**Mus musculus Znhit3 – Zinc finger HIT domain-containing protein 3**

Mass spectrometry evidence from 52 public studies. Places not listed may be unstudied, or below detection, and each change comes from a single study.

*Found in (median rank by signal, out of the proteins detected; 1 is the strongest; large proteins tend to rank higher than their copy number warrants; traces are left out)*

- morula | no. 2100 of 4300 (2 studies, 1800 to 2400)
- embryonic stem cells | no. 2500 of 5600 (9 studies, middle half 2300 to 3400)
- gastruloids | no. 2500 of 5500 (1 study)
- immortalized bone marrow-derived macrophages | no. 2400 of 5100 (1 study)
- pluripotent stem cells | no. 3800 of 7000 (1 study)
- blood progenitor cells | no. 4200 of 8300 (1 study)
- CGR8 cells | no. 3600 of 6000 (1 study)
- late 2-cell embryo | no. 3400 of 5200 (2 studies, 3200 to 3600)
- lung adenocarcinoma cells | no. 3500 of 5500 (1 study)
- CD4+ T cells | no. 4300 of 7100 (3 studies, 4200 to 5400)
- Th2 cells | no. 4300 of 7200 (2 studies, 3700 to 4900)
- BV-2 cells | no. 4300 of 7100 (2 studies, 3700 to 4800)
- spinal cord stem cell cultures | no. 4600 of 7700 (1 study)
- T cells | no. 4600 of 7400 (1 study)
- somites | no. 4800 of 7500 (1 study)
- NIH-3T3 cells | no. 4600 of 6800 (1 study)
- neuroblastoma tumor | no. 5100 of 8200 (2 studies, 4300 to 5800)
- posterior presomitic mesoderm | no. 4900 of 7400 (1 study)
- pancreatic cancer cells | no. 4900 of 7100 (1 study)
- embryonic fibroblasts | no. 5100 of 7700 (5 studies, 2100 to 6100)
- lymph node T cells | no. 4900 of 7000 (1 study)
- anterior presomitic mesoderm | no. 5100 of 7500 (1 study)
- IMG microglial cells | no. 5600 of 8100 (1 study)
- MIN6 cells | no. 5600 of 8300 (1 study)
- hepatoma cells | no. 6000 of 8600 (1 study)

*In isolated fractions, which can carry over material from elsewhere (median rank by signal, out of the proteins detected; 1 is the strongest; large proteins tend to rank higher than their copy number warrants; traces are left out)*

- embryonic stem cells, chromatin | no. 1200 of 6100 (2 studies, 1100 to 1300)

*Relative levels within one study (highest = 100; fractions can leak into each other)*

- blastocyst 100, morula 55, 8-cell embryo 55, 4-cell embryo 49, down to late 2-cell embryo 31

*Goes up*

- primary B cells from mouse lymph nodes, activated in culture | LPS + IL-4 stimulation vs naive | quantified only in LPS + IL-4 (n=3)
- primary B cells from mouse lymph nodes | activated vs naive | quantified only in Activated control (n=3)
- CD19+ B cells sorted from lymph nodes of adult C57BL/6 mice | LPS and IL-4 (24 h) vs naive | quantified only in LPS + IL-4 (n=3)
- B cells purified from lymph nodes of adult C57BL/6 mice | anti-CD40 + IL-4 (40 h) vs naive | quantified only in CD40 + IL-4 (n=3)
- B cells purified from lymph nodes of adult C57BL/6 mice | anti-IgM (40 h) vs naive | quantified only in IgM (n=3)
- B cells purified from lymph nodes of adult C57BL/6 mice | anti-IgM + anti-CD40 (40 h) vs naive | quantified only in IgM + CD40 (n=3)
- B cells purified from lymph nodes of adult C57BL/6 mice | anti-IgM + anti-CD40 + IL-4 (40 h) vs naive | quantified only in IgM + CD40 + IL-4 (n=3)
- B cells purified from lymph nodes of adult C57BL/6 mice | anti-IgM + IL-4 (40 h) vs naive | quantified only in IgM + IL-4 (n=3)
- primary CD4+ T cells from mice transduced with an empty vector | CD3/CD28 activation for 24 h vs non-stimulated, empty vector | 1.9× (n=4)
- primary CD4+ T cells from mice transduced with an empty vector | CD3/CD28 activation for 48 h vs non-stimulated, empty vector | 2.4× (n=4)
- CD8+ T cells from wild-type mice | CD3/CD28 stimulation for 48 h vs not stimulated, Foxk1 knockout | 4.8× (n=4)
- mouse embryonic stem cell-derived gastruloids | 48 h vs 0 h | 2.3× (n=3)
- mouse embryonic stem cell-derived gastruloids | 72 h vs 0 h | 1.8× (n=3)
- mouse oocytes and preimplantation embryos | late 2-cell embryo vs late 1-cell embryo | quantified only in late 2-cell (n=3)

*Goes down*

- splenic follicular B cells from mice, sorted and activated in culture with anti-IgM and IL-4 for 24 h | Myc knockout vs control | 2.8× (n=3)
- splenic CD23+ B cells from mice, purified and stimulated in vitro | TLR9 ligand added vs none, in wild-type B cells stimulated with anti-IgM and anti-CD40 | 1.5× (n=4)
- splenic CD23+ B cells from mice, purified and stimulated in vitro | TLR9 ligand added vs none, in Rock1 knockout B cells stimulated with anti-IgM and anti-CD40 | 1.4× (n=4)
- in vitro activated cytotoxic T lymphocytes from mouse, maintained in IL-2 | cycloheximide vs none, during 4.5 h anti-CD3 restimulation, wild type | 1.8× (n=4)
- mouse EPP2 pancreatic cancer cells with doxycycline-induced Cas9 | Elp3 knockout vs control, both with 50 nM rapamycin | 2× (n=5)
- mouse EPP2 pancreatic cancer cells with doxycycline-induced Cas9 | 50 nM rapamycin (40 h) vs DMSO in Elp3 knockout cells | 1.8× (n=5)

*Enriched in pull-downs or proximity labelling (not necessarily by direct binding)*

- streptavidin pull-downs with biotinylated RNA oligonucleotides from lysate of mouse NSC-34 cells | Biotin-pd7SK pull-down vs scrambled Biotin-scr control | quantified only in 7SK pull-down (n=3)

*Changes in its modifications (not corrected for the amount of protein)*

- S76 phosphorylation (Q9CQK1): mouse 3T3-L1 adipocytes differentiated in culture | chronic insulin vs untreated, both insulin-stimulated | 1.8× higher (n=4)
- S76 phosphorylation (Q9CQK1): mouse Ba/F3 pro-B cells expressing JAK2 V617F | Ybx1 shRNA knockdown vs non-targeting shRNA | 2× higher (n=4)
- S76 phosphorylation (Q9CQK1): quiescent primary lung fibroblasts from mice, grown to confluence in culture | 450 mOsm/l medium vs 350 mOsm/l control, both at 37 °C | 1.3× lower (n=2)
- S76 phosphorylation (Q9CQK1): quiescent primary lung fibroblasts from mice, grown to confluence in culture | 32 °C vs 37 °C, both in 350 mOsm/l medium | 1.4× higher (n=2)